**Proximity labelling of C-terminally miniTurbo-tagged SMPD3 versus nuclear-targeted miniTurbo in human HEK293T cells**

SMPD3, also called neutral sphingomyelinase 2, converts sphingomyelin to ceramide mainly at the plasma membrane and Golgi. It served as a related enzyme for comparison with the nuclear-envelope sphingomyelinase SMPD4. HEK293T cells transiently expressed SMPD3 fused at its C-terminus to the biotin ligase miniTurbo. Biotinylated proteins were captured on streptavidin and compared with those from cells expressing a nuclear-targeted miniTurbo.

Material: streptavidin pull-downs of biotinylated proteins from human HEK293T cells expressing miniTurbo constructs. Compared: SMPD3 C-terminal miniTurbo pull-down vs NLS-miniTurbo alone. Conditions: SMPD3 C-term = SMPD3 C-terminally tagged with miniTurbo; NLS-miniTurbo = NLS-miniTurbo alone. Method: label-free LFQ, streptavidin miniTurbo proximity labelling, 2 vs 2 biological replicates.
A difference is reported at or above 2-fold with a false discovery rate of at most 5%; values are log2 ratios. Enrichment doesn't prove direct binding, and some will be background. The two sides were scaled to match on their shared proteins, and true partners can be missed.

Of 1190 proteins compared, 1 was enriched.

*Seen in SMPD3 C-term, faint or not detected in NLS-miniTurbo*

| gene | replicates detected |
| --- | --- |
| SMPD3 | 2/2 |

The overexpressed SMPD3 bait is found in these pull-downs and not in the control. It reflects the bait's own labelling rather than any partner.